**DUF3824 domain-containing protein (NCU02718), Neurospora crassa**

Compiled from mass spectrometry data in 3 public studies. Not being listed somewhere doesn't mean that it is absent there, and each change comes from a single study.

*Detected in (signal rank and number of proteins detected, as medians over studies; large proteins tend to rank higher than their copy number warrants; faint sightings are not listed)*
• mycelium: #600 of 3600 (1 study)
• conidia: #1300 of 3600 (1 study)
• cultured cells: #1500 of 3200 (2 studies, 1300 to 1600)